Title: rocB (Protein RocB), Bacillus subtilis [P39635]

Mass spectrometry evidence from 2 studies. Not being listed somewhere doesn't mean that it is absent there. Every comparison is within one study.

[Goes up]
- transition phase vs late exponential phase, wild type — Bacillus subtilis 168 cells grown in LB — quantified only in WT transition (n=4)
- transition phase vs late exponential phase, ymcA deletion — Bacillus subtilis 168 cells grown in LB — quantified only in ΔymcA transition (n=4)
- transition phase vs late exponential phase, (p)ppGpp0 mutant — Bacillus subtilis 168 cells grown in LB — quantified only in ppGpp0 transition (n=4)

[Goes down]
- subtilin-induced IsaA production (2 h) vs non-induced — cytosolic fraction of Bacillus subtilis 168 carrying pRAG3::isaA grown in LB medium — 2.7× (n=3)